6-Deoxyfagomine

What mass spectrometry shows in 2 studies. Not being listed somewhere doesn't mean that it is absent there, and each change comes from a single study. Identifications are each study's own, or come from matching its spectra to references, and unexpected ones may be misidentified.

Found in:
mother bulb (Corydalis yanhusuo)  1 study
son bulb (Corydalis yanhusuo)  1 study
fruit (Eriobotrya japonica)  1 study

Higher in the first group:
maturity period vs expansion period — mother bulbs of field-grown Corydalis yanhusuo — 3.6× (n=3)

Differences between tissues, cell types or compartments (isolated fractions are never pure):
son bulb vs mother bulb, expansion period — Corydalis yanhusuo — 2.4× higher (n=3)